Negative-mode metabolites in gastrocnemius muscle of aged versus young male C57BL/6J mice

Gastrocnemius muscle from 28-month-old male C57BL/6J mice was compared with that of 8-week-old males to study metabolic changes during sarcopenia. Organic acids, sugar phosphates and nucleotides were measured by capillary electrophoresis time-of-flight mass spectrometry in negative ion mode.

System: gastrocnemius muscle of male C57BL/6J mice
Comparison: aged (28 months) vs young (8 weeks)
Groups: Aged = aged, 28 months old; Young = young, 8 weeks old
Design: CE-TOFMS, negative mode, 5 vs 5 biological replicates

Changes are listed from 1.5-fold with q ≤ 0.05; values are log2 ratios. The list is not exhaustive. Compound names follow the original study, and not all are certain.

Of 45 compounds compared, 1 was higher and 2 lower in “Aged” than in “Young”.

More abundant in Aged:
Pantothenic acid: +0.7, 5/5 agree, q=0.008.

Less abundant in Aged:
Fructose 1,6-bisphosphate: -1.4, 5/5 agree, q=0.01; Dihydroxyacetone phosphate: -0.8, 5/5 agree, q=0.01.

Fructose 1,6-bisphosphate and dihydroxyacetone phosphate, consecutive intermediates of glycolysis, are lower in aged muscle. Few metabolites pass the test, and one of the young mice shows a pattern closer to the aged animals, so these differences should be read cautiously.